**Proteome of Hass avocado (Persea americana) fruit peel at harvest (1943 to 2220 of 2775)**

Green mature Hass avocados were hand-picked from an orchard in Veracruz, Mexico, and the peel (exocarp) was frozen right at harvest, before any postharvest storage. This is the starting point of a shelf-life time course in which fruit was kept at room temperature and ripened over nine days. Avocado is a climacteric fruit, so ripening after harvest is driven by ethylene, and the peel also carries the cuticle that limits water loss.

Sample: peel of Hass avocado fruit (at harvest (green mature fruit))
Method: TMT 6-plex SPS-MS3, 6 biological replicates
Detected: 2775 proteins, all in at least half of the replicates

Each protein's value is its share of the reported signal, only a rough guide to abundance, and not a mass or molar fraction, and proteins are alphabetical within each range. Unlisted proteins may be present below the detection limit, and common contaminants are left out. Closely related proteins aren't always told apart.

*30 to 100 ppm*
PaChr10g03765-t1_3765 (splicing factor U2AF-associated protein 2 isoform X1)
PaChr10g04001-t1_4001 (swissprot: Probable NAD(P)H dehydrogenase (quinone) FQR1-like 1)
PaChr10g04251-t1_4251 (swissprot: Glucose-1-phosphate adenylyltransferase large subunit 1, chloroplastic)
PaChr10g04275-t1_4275 (swissprot: Mannosylglycoprotein endo-beta-mannosidase)
PaChr10g04309-t1_4309 (swissprot: Protein RETICULATA-RELATED 4, chloroplastic)
PaChr10g04388-t1_4388 (swissprot: Nicotinate N-methyltransferase 1)
PaChr10g04469-t1_4469 (swissprot: Pyridoxal kinase)
PaChr10g04518-t1_4518 (swissprot: Photosystem I assembly factor PSA3, chloroplastic)
PaChr10g04831-t1_4831 (uncharacterized protein LOC129887317)
PaChr10g04905-t1_4905 (mercator4v5.0: CTP synthetase *(CTPS) & EC_6.3 ligase forming carbon-nitrogen bond)
PaChr10g05098-t1_5098 (swissprot: 2-oxoglutarate-dependent dioxygenase DAO)
PaChr11g05201-t1_5201 (swissprot: Thylakoid lumenal 15.0 kDa protein 2, chloroplastic)
PaChr11g05302-t1_5302 (swissprot: rRNA 2'-O-methyltransferase fibrillarin 1)
PaChr11g05313-t1_5313 (swissprot: Sec-independent protein translocase protein TATB, chloroplastic)
PaChr11g05651-t1_5651 (swissprot: Bifunctional monothiol glutaredoxin-S16, chloroplastic)
PaChr11g05676-t1_5676 (swissprot: Alpha-galactosidase 3)
PaChr11g05840-t1_5840 (uncharacterized protein LOC105794094 isoform X1)
PaChr11g05935-t1_5935 (swissprot: Serine/threonine-protein kinase BSK1)
PaChr11g05963-t1_5963 (swissprot: 7-deoxyloganetin glucosyltransferase)
PaChr11g05970-t1_5970 (uncharacterized protein LOC105773506)
PaChr11g06049-t1_6049 (swissprot: Protein CURVATURE THYLAKOID 1D, chloroplastic)
PaChr11g06057-t1_6057 (swissprot: Peptidyl-prolyl cis-trans isomerase FKBP12)
PaChr11g06215-t1_6215 (swissprot: Delta(24)-sterol reductase)
PaChr11g06470-t1_6470 (swissprot: Stearoyl-[acyl-carrier-protein] 9-desaturase 6, chloroplastic)
PaChr11g06580-t1_6580 (swissprot: Bet1-like SNARE 1-1)
PaChr11g06620-t1_6620 (swissprot: Protein GRIP)
PaChr12g07047-t1_7047 (swissprot: COP9 signalosome complex subunit 8)
PaChr12g07152-t1_7152 (swissprot: SEC1 family transport protein SLY1)
PaChr12g07330-t1_7330 (swissprot: Probable transcription factor PosF21)
PaChr12g07337-t1_7337 (swissprot: 11-beta-hydroxysteroid dehydrogenase A)
PaChr12g07432-t1_7432 (swissprot: RuvB-like protein 1)
PaChr12g07856-t1_7856 (swissprot: Trifunctional UDP-glucose 4,6-dehydratase/UDP-4-keto-6-deoxy-D-glucose 3,5-epimerase/UDP-4-keto-L-rhamnose-reductase RHM1)
PaChr12g07952-t1_7952 (uncharacterized protein ycf23-like isoform X2)
PaChr12g07962-t1_7962 (swissprot: Cytochrome P450 72A15)
PaChr1g00013-t1_13 (swissprot: Integrin-linked protein kinase 1)
PaChr1g00067-t1_67 (swissprot: 60S ribosomal protein L13a-4)
PaChr1g00078-t1_78 (swissprot: Laccase-15)
PaChr1g00156-t1_156 (uncharacterized protein LOC105783801)
PaChr1g00219-t1_219 (swissprot: Callose synthase 9)
PaChr1g00236-t1_236 (swissprot: Adenylate kinase 1, chloroplastic)
PaChr1g00313-t1_313 (swissprot: Glutathione S-transferase zeta class)
PaChr1g00319-t1_319 (swissprot: Methionine S-methyltransferase)
PaChr1g00359-t1_359 (swissprot: Putative 12-oxophytodienoate reductase 11)
PaChr1g00466-t1_466 (uncharacterized protein LOC107491657)
PaChr1g00484-t1_484 (mercator4v5.0: component *(mS82) of small mitoribosomal-subunit proteome)
PaChr1g00699-t1_699 (swissprot: Vacuolar-sorting receptor 1)
PaChr1g00711-t1_711 (swissprot: Trans-cinnamate 4-monooxygenase)
PaChr1g00732-t1_732 (swissprot: Ubiquitin-conjugating enzyme E2-17 kDa)
PaChr1g00737-t1_737 (swissprot: ABC transporter I family member 6, chloroplastic)
PaChr1g00769-t1_769 (swissprot: Cyclin-dependent kinase B1-1)
PaChr1g00801-t1_801 (uncharacterized protein LOC105761799)
PaChr1g01128-t1_1128 (swissprot: ATG8-interacting protein 1)
PaChr1g01326-t1_1326 (swissprot: ABC transporter G family member STR)
PaChr1g01370-t1_1370 (swissprot: Protein transport protein SEC31 homolog B)
PaChr1g01497-t1_1497 (swissprot: Transcription factor HBP-1b(c1))
PaChr1g01623-t1_1623 (swissprot: Ras-related protein RABA5b)
PaChr1g01674-t1_1674 (uncharacterized protein LOC105794051)
PaChr1g01850-t1_1850 (swissprot: Protein transport protein Sec24-like At4g32640)
PaChr1g02228-t1_2228 (swissprot: D-lactate dehydrogenase [cytochrome], mitochondrial)
PaChr1g02532-t1_2532 (swissprot: 60S ribosomal protein L10)
PaChr1g02556-t1_2556 (glyoxylase I 4)
PaChr1g02622-t1_2622 (swissprot: Peroxisomal acyl-coenzyme A oxidase 1)
PaChr1g02742-t1_2742 (swissprot: Glutathione S-transferase zeta class)
PaChr1g02796-t1_2796 (swissprot: COP9 signalosome complex subunit 1)
PaChr1g02853-t1_2853 (swissprot: Endoglucanase 1)
PaChr1g02935-t1_2935 (uncharacterized protein LOC129318109 isoform X1)
PaChr1g03057-t1_3057 (swissprot: ADP-ribosylation factor 2-A)
PaChr1g03100-t1_3100 (swissprot: Tobamovirus multiplication protein 2A)
PaChr1g03103-t1_3103 (mercator4v5.0: assembly factor of NADH dehydrogenase complex *(NDUFAF3))
PaChr1g03106-t1_3106 (swissprot: Phospho-2-dehydro-3-deoxyheptonate aldolase 2, chloroplastic)
PaChr1g03619-t1_3619 (swissprot: Probable uridine nucleosidase 2)
PaChr2g08153-t1_8153 (mercator4v5.0: component *(mL43) of large mitoribosomal-subunit proteome)
PaChr2g08213-t1_8213 (swissprot: Pentatricopeptide repeat-containing protein At1g06710, mitochondrial)
PaChr2g08254-t1_8254 (swissprot: Peptidyl-prolyl cis-trans isomerase FKBP16-3, chloroplastic)
PaChr2g08259-t1_8259 (swissprot: Tryptamine 5-hydroxylase)
PaChr2g08314-t1_8314 (swissprot: CBBY-like protein)
PaChr2g08497-t1_8497 (swissprot: Dynein assembly factor with WDR repeat domains 1)
PaChr2g08537-t1_8537 (swissprot: Splicing factor-like protein 1)
PaChr2g08560-t1_8560 (swissprot: Arabinosyltransferase RRA3)
PaChr2g08614-t1_8614 (swissprot: DNA-directed RNA polymerases II, IV and V subunit 3)
PaChr2g09055-t1_9055 (swissprot: Cinnamoyl-CoA reductase 1)
PaChr2g09238-t1_9238 (swissprot: Ras-related protein Rab7)
PaChr2g09328-t1_9328 (swissprot: Probable inactive purple acid phosphatase 2)
PaChr2g09712-t1_9712 (mercator4v5.0: component *(SR-beta) of SRP (signal recognition particle) receptor complex)
PaChr2g09883-t1_9883 (swissprot: Bifunctional protein FolD 4, chloroplastic)
PaChr2g10010-t1_10010 (swissprot: Thioredoxin H2-2)
PaChr2g10155-t1_10155 (swissprot: N-acylphosphatidylethanolamine synthase)
PaChr2g10895-t1_10895 (swissprot: Cysteine proteinase inhibitor 6)
PaChr2g11128-t1_11128 (mercator4v5.0: component *(eIF2B-epsilon) of eIF2B eIF2-GDP recycling complex)
PaChr2g11253-t1_11253 (swissprot: Anthranilate synthase beta subunit 1, chloroplastic)
PaChr3g11465-t1_11465 (swissprot: Mannosyl-oligosaccharide 1,2-alpha-mannosidase MNS1)
PaChr3g11695-t1_11695 (swissprot: Bifunctional purple acid phosphatase 26)
PaChr3g11733-t1_11733 (swissprot: Triphosphate tunnel metalloenzyme 3)
PaChr3g11805-t1_11805 (swissprot: Probable ascorbate-specific transmembrane electron transporter 1)
PaChr3g11931-t1_11931 (swissprot: 60S ribosomal protein L30)
PaChr3g11967-t1_11967 (swissprot: NADH dehydrogenase [ubiquinone] 1 alpha subcomplex subunit 6)
PaChr3g12031-t1_12031 (mercator4v5.0: component *(ISY1/MAC8) of MAC spliceosome-associated complex)
PaChr3g12068-t1_12068 (swissprot: 50S ribosomal protein L3-1, chloroplastic)
PaChr3g12137-t1_12137 (swissprot: Brefeldin A-inhibited guanine nucleotide-exchange protein 5)
PaChr3g12357-t1_12357 (swissprot: Tropinone reductase-like 3)
PaChr3g12552-t1_12552 (swissprot: Acyl-CoA-binding domain-containing protein 4)
PaChr3g12564-t1_12564 (uncharacterized protein LOC108456052 isoform X2)
PaChr3g13617-t1_13617 (swissprot: Probable linoleate 9S-lipoxygenase 5)
PaChr3g13750-t1_13750 (swissprot: Phosphoglycerate mutase-like protein 1)
PaChr3g14024-t1_14024 (swissprot: Mitochondrial import inner membrane translocase subunit TIM10)
PaChr3g14087-t1_14087 (swissprot: Dolichyl-diphosphooligosaccharide--protein glycosyltransferase subunit STT3A)
PaChr4g14302-t1_14302 (swissprot: Putative glucose-6-phosphate 1-epimerase)
PaChr4g14444-t1_14444 (swissprot: Chorismate mutase 2)
PaChr4g14521-t1_14521 (mercator4v5.0: ubiquitin-proteasome shuttle factor *(NUB1))
PaChr4g14685-t1_14685 (swissprot: Rhodanese-like domain-containing protein 15, chloroplastic)
PaChr4g14774-t1_14774 (uncharacterized protein LOC107487404)
PaChr4g14835-t1_14835 (swissprot: Probable glutathione S-transferase parC)
PaChr4g14889-t1_14889 (swissprot: Auxin response factor 8)
PaChr4g14947-t1_14947 (swissprot: Pentatricopeptide repeat-containing protein At4g36680, mitochondrial)
PaChr4g14949-t1_14949 (swissprot: Pentatricopeptide repeat-containing protein At4g36680, mitochondrial)
PaChr4g15016-t1_15016 (uncharacterized protein LOC129321830 isoform X1)
PaChr4g15018-t1_15018 (swissprot: Pentatricopeptide repeat-containing protein At3g49240, mitochondrial)
PaChr4g15134-t1_15134 (uncharacterized protein LOC107463015)
PaChr4g15246-t1_15246 (swissprot: Probable pectinesterase/pectinesterase inhibitor 51)
PaChr4g15321-t1_15321 (swissprot: Thioredoxin-like 4, chloroplastic)
PaChr4g15323-t1_15323 (swissprot: Sterol carrier protein 2)
PaChr4g15340-t1_15340 (swissprot: Red chlorophyll catabolite reductase 1, chloroplastic)
PaChr4g15349-t1_15349 (swissprot: Protein TIC 22, chloroplastic)
PaChr4g15479-t1_15479 (swissprot: Peroxidase N1)
PaChr4g15546-t1_15546 (swissprot: Developmentally-regulated G-protein 3)
PaChr4g15571-t1_15571 (swissprot: ATP-dependent 6-phosphofructokinase 5, chloroplastic)
PaChr5g15650-t1_15650 (uncharacterized protein LOC108334462)
PaChr5g15818-t1_15818 (swissprot: 60S ribosomal protein L32-1)
PaChr5g15864-t1_15864 (uncharacterized protein LOC108322844)
PaChr5g16280-t1_16280 (swissprot: NifU-like protein 2, chloroplastic)
PaChr5g16294-t1_16294 (swissprot: Ubiquitin-fold modifier 1)
PaChr5g16405-t1_16405 (GBF-interacting protein 1-like)
PaChr5g16447-t1_16447 (swissprot: Uncharacterized protein At1g32220, chloroplastic)
PaChr5g16544-t1_16544 (swissprot: Phosphoserine phosphatase, chloroplastic)
PaChr5g16550-t1_16550 (mercator4v5.0: component *(SF3B2) of splicing factor 3B complex)
PaChr5g16580-t1_16580 (swissprot: Chaperone protein ClpB2, chloroplastic)
PaChr5g16641-t1_16641 (swissprot: La protein 1)
PaChr5g16946-t1_16946 (swissprot: Insulin-degrading enzyme-like 1, peroxisomal)
PaChr5g17316-t1_17316 (swissprot: ToMV resistance protein Tm-1(GCR237))
PaChr5g17412-t1_17412 (swissprot: NifU-like protein 4, mitochondrial)
PaChr5g17445-t1_17445 (swissprot: Vesicle-associated membrane protein 727)
PaChr5g17450-t1_17450 (uncharacterized protein LOC105766637)
PaChr5g17506-t1_17506 (swissprot: Thioredoxin Y1, chloroplastic)
PaChr5g17707-t1_17707 (leucine-rich repeat extensin-like protein 5)
PaChr5g17719-t1_17719 (swissprot: LEAF RUST 10 DISEASE-RESISTANCE LOCUS RECEPTOR-LIKE PROTEIN KINASE-like 2.8)
PaChr5g17810-t1_17810 (swissprot: Protein decapping 5)
PaChr5g17970-t1_17970 (swissprot: 3-isopropylmalate dehydrogenase, chloroplastic)
PaChr5g18047-t1_18047 (swissprot: KH domain-containing protein At4g18375)
PaChr5g18146-t1_18146 (swissprot: 5'-methylthioadenosine nucleosidase)
PaChr5g18289-t1_18289 (swissprot: Tropinone reductase homolog At5g06060)
PaChr6g18394-t1_18394 (uncharacterized protein LOC111903918)
PaChr6g18410-t1_18410 (swissprot: 60S ribosomal protein L15)
PaChr6g18644-t1_18644 (swissprot: Aspartate carbamoyltransferase 2, chloroplastic)
PaChr6g18774-t1_18774 (swissprot: Probable plastid-lipid-associated protein 10, chloroplastic)
PaChr6g18810-t1_18810 (swissprot: 2-C-methyl-D-erythritol 2,4-cyclodiphosphate synthase, chloroplastic)
PaChr6g18954-t1_18954 (swissprot: Plant UBX domain-containing protein 13)
PaChr6g19023-t1_19023 (swissprot: CDGSH iron-sulfur domain-containing protein NEET)
PaChr6g19140-t1_19140 (swissprot: Multiprotein-bridging factor 1b)
PaChr6g19262-t1_19262 (swissprot: 30S ribosomal protein S20, chloroplastic)
PaChr6g19302-t1_19302 (mercator4v5.0: regulatory mediator of IRE1-bZIP60 UPR pathway)
PaChr6g19324-t1_19324 (swissprot: 60S ribosomal protein L18a)
PaChr6g19335-t1_19335 (swissprot: Ribose-phosphate pyrophosphokinase 4)
PaChr6g19356-t1_19356 (swissprot: Dynein assembly factor with WDR repeat domains 1)
PaChr6g19541-t1_19541 (swissprot: Pathogenesis-related protein PR-4B)
PaChr6g19721-t1_19721 (swissprot: Vacuolar protein sorting-associated protein 53 A)
PaChr6g19727-t1_19727 (swissprot: Eukaryotic translation initiation factor 3 subunit A)
PaChr6g19988-t1_19988 (swissprot: 50S ribosomal protein L3-2, mitochondrial)
PaChr6g19996-t1_19996 (swissprot: Protein GID8 homolog)
PaChr7g20104-t1_20104 (mercator4v5.0: regulatory protein *(ISTL) of ESCRT-mediated sorting)
PaChr7g20115-t1_20115 (swissprot: 11-beta-hydroxysteroid dehydrogenase A)
PaChr7g20121-t1_20121 (swissprot: Heavy metal-associated isoprenylated plant protein 22)
PaChr7g20377-t1_20377 (swissprot: Actin-related protein 4)
PaChr7g20487-t1_20487 (swissprot: Probable aquaporin PIP2-8)
PaChr7g20509-t1_20509 (uncharacterized protein LOC129904367 isoform X2)
PaChr7g20735-t1_20735 (swissprot: Biogenesis of lysosome-related organelles complex 1 subunit 2)
PaChr7g20973-t1_20973 (swissprot: YTH domain-containing protein ECT2)
PaChr7g21021-t1_21021 (swissprot: Exportin-2)
PaChr7g21214-t1_21214 (swissprot: Vesicle-associated membrane protein 725)
PaChr7g21290-t1_21290 (swissprot: Gamma-soluble NSF attachment protein)
PaChr7g21341-t1_21341 (swissprot: Probable glutathione S-transferase)
PaChr7g21483-t1_21483 (swissprot: Translocon-associated protein subunit alpha)
PaChr7g21577-t1_21577 (swissprot: Ras-related protein RABE1c)
PaChr7g21762-t1_21762 (swissprot: Neutral ceramidase)
PaChr7g21763-t1_21763 (swissprot: Cytosolic enolase 3)
PaChr8g21851-t1_21851 (swissprot: D-xylose-proton symporter-like 2)
PaChr8g21952-t1_21952 (swissprot: 10 kDa chaperonin 2, chloroplastic)
PaChr8g22123-t1_22123 (swissprot: Vesicle-associated protein 1-3)
PaChr8g22132-t1_22132 (swissprot: BAG family molecular chaperone regulator 7)
PaChr8g22185-t1_22185 (swissprot: SNARE-interacting protein KEULE)
PaChr8g22198-t1_22198 (swissprot: Brefeldin A-inhibited guanine nucleotide-exchange protein 2)
PaChr8g22396-t1_22396 (swissprot: 50S ribosomal protein L11, chloroplastic)
PaChr8g22941-t1_22941 (mercator4v5.0: regulatory protein *(ORM) of serine C-palmitoyltransferase activity)
PaChr8g22949-t1_22949 (swissprot: Protein phosphatase inhibitor 2)
PaChr8g23321-t1_23321 (swissprot: Succinate dehydrogenase assembly factor 2, mitochondrial)
PaChr8g23352-t1_23352 (swissprot: Light-regulated protein, chloroplastic)
PaChr8g23587-t1_23587 (swissprot: Oleoyl-acyl carrier protein thioesterase, chloroplastic)
PaChr8g23681-t1_23681 (swissprot: Ubiquitin carboxyl-terminal hydrolase 2)
PaChr8g23702-t1_23702 (swissprot: Asparagine--tRNA ligase, cytoplasmic 2)
PaChr9g24092-t1_24092 (swissprot: Stem-specific protein TSJT1)
PaChr9g24364-t1_24364 (swissprot: Peroxisome biogenesis protein 5)
PaChr9g24494-t1_24494 (swissprot: NifU-like protein 1, chloroplastic)
PaChr9g24766-t1_24766 (mercator4v5.0: regulatory protein *(MOS11) of helicase activity)
PaChr9g24902-t1_24902 (swissprot: Probable ubiquitin conjugation factor E4)
PaChr9g25001-t1_25001 (uncharacterized protein LOC108454839)
PaChr9g25334-t1_25334 (swissprot: Putative MO25-like protein At5g47540)
PaCtg0084g25463-t1_25463 (swissprot: Tryptophan--tRNA ligase, cytoplasmic)
PaCtg0119g25601-t1_25601 (swissprot: Peroxisome biogenesis protein 22)
PaCtg0241g26166-t1_26166 (uncharacterized protein LOC129288020 isoform X1)
PaCtg0309g26615-t1_26615 (swissprot: Thaumatin-like protein)
PaCtg0326g26672-t1_26672 (swissprot: Pyruvate kinase 1, cytosolic)
PaCtg0338g26784-t1_26784 (swissprot: Probable proteasome inhibitor)
PaCtg0398g27020-t1_27020 (swissprot: Peptidyl-prolyl cis-trans isomerase FKBP16-4, chloroplastic)
PaCtg0411g27153-t1_27153 (swissprot: AP-1 complex subunit mu-2)
PaCtg0460g27401-t1_27401 (swissprot: Fructokinase-2)
PaCtg0466g27464-t1_27464 (swissprot: Tryptophan--tRNA ligase, cytoplasmic)
PaCtg0490g27633-t1_27633 (swissprot: Nuclear transport factor 2A)
PaCtg0547g28018-t1_28018
PaCtg0555g28078-t1_28078 (swissprot: Monocopper oxidase-like protein SKU5)
PaCtg0564g28148-t1_28148 (uncharacterized protein LOC108480572)
PaCtg0628g28539-t1_28539 (mercator4v5.0: hydroxylase *(COQ6))
PaCtg0641g28776-t1_28776 (swissprot: Protein TPR1)
PaCtg0711g29292-t1_29292 (swissprot: FAM10 family protein At4g22670)
PaCtg0720g29390-t1_29390 (swissprot: Cytochrome P450 71A1)
PaCtg0720g29394-t1_29394 (swissprot: Cytochrome P450 71A1)
PaCtg0747g29580-t1_29580 (swissprot: 60S acidic ribosomal protein P1-2)
PaCtg0776g29793-t1_29793 (swissprot: Uncharacterized protein At4g14100)
PaCtg0800g29954-t1_29954 (swissprot: Probable galacturonosyltransferase 9)
PaCtg0822g30048-t1_30048 (swissprot: Probable caffeoyl-CoA O-methyltransferase At4g26220)
PaCtg0839g30118-t1_30118 (swissprot: Flagellar radial spoke protein 5)
PaCtg0854g30194-t1_30194 (swissprot: ABC transporter G family member 7)
PaCtg0875g30342-t1_30342 (swissprot: Probable cinnamyl alcohol dehydrogenase 1)
PaCtg0940g30719-t1_30719 (swissprot: Exocyst complex component 5)
PaCtg0967g30888-t1_30888 (uncharacterized protein LOC108485781)
PaCtg1001g31094-t1_31094 (swissprot: Multiprotein-bridging factor 1b)
PaCtg1005g31126-t1_31126 (swissprot: Exocyst complex component SEC8)
PaCtg1007g31145-t1_31145 (uncharacterized protein LOC105791984 isoform X3)
PaCtg1084g31549-t1_31549 (swissprot: Calcium-binding protein CML42)
PaCtg1085g31561-t1_31561 (swissprot: Alpha carbonic anhydrase 7)
PaCtg1088g31592-t1_31592 (swissprot: protein SLOW GREEN 1, chloroplastic)
PaCtg1094g31617-t1_31617 (probable endo-1 3(4)-beta-glucanase ARB_01444)
PaCtg1205g32288-t1_32288 (swissprot: Protein CASP)
PaCtg1215g32333-t1_32333 (swissprot: Basic blue protein)
PaCtg1241g32476-t1_32476 (swissprot: Glutathione S-transferase zeta class)
PaCtg1246g32500-t1_32500 (swissprot: Midasin)
PaCtg1255g32560-t1_32560 (swissprot: Ras-related protein RABC1)
PaCtg1270g32666-t1_32666 (swissprot: Probable lactoylglutathione lyase, chloroplastic)
PaCtg1278g32702-t1_32702 (swissprot: Thioredoxin-like 2, chloroplastic)
PaCtg1301g32850-t1_32850 (swissprot: AP-1 complex subunit gamma-2)
PaCtg1378g33251-t1_33251 (swissprot: Protein PTST, chloroplastic)
PaCtg1494g33831-t1_33831 (swissprot: D-aminoacyl-tRNA deacylase)
PaCtg1552g34099-t1_34099 (swissprot: Fruit protein pKIWI502)
PaCtg1733g34941-t1_34941 (swissprot: Amidase 1)
PaCtg1786g35148-t1_35148 (uncharacterized protein LOC105801820)
PaCtg1811g35245-t1_35245 (swissprot: Pleiotropic drug resistance protein 1)
PaCtg1833g35325-t1_35325 (swissprot: Peroxidase 3)
PaCtg1900g35519-t1_35519 (swissprot: 2-alkenal reductase (NADP(+)-dependent))
PaCtg2119g36412-t1_36412 (swissprot: Serine/arginine-rich splicing factor RSZ22A)
PaCtg2236g36772-t1_36772 (swissprot: Protein SULFUR DEFICIENCY-INDUCED 1)
PaCtg2296g36921-t1_36921 (mercator4v5.0: epoxide hydrolase *(EH))
PaCtg2461g37396-t1_37396 (swissprot: Allene oxide cyclase, chloroplastic)
PaCtg2473g37424-t1_37424 (swissprot: Endochitinase 4)
PaCtg2506g37504-t1_37504 (uncharacterized protein LOC129312029)
PaCtg2625g37748-t1_37748 (swissprot: Phenylacetaldehyde reductase)
PaCtg2831g38291-t1_38291 (swissprot: Acetyl-coenzyme A synthetase, chloroplastic/glyoxysomal)
PaCtg2911g38462-t1_38462 (swissprot: Peroxidase 3)
PaCtg2992g38619-t1_38619 (swissprot: 26S proteasome regulatory subunit 8 homolog B)
PaCtg3108g38879-t1_38879 (swissprot: Rab escort protein 1)
PaCtg3211g39113-t1_39113 (polyphenol oxidasechloroplastic-like)
PaCtg3277g39253-t1_39253 (swissprot: Probable protein phosphatase 2C 59)
PaCtg3562g39805-t1_39805 (swissprot: MA3 DOMAIN-CONTAINING TRANSLATION REGULATORY FACTOR 1)
PaCtg3736g40119-t1_40119 (swissprot: Mitochondrial outer membrane protein porin 2)
PaCtg3861g40319-t1_40319 (swissprot: Transmembrane 9 superfamily member 12)
PaCtg4620g41402-t1_41402 (swissprot: Histidinol dehydrogenase, chloroplastic)
PaCtg4905g41769-t1_41769 (swissprot: Asparagine synthetase [glutamine-hydrolyzing] 2)
PaCtg5114g42015-t1_42015 (swissprot: Uncharacterized protein At4g13200, chloroplastic)
PaCtg5171g42069-t1_42069 (swissprot: Plant intracellular Ras-group-related LRR protein 5)
PaCtg5172g42071-t1_42071 (swissprot: L-Ala-D/L-amino acid epimerase)
PaCtg5867g42668-t1_42668 (swissprot: Pleiotropic drug resistance protein TUR2)